== Pseudomonas putida PP_5070 ParA family protein ==

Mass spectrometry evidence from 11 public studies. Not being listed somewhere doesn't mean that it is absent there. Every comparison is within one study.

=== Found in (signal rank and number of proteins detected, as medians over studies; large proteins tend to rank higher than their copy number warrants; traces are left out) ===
• cultured cells [#1200 of 2100 (10 studies, middle half 1100 to 1200)]

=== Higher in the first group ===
• Pseudomonas putida KT2440 cells in early exponential growth; 0.2 mM NaF vs no NaF in crcB deletion: 1.5x (n=3)

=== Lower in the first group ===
• Pseudomonas putida KT2440 strain HGL0500 cultured in M9 glucose medium; isoprenol vs no isoprenol: 2.6x (n=3)
• Pseudomonas putida KT2440 CRISPRi strains engineered for isoprenol production; CRISPRi PP_0751+PP_0814+PP_4189 vs control strain: 3x (n=3)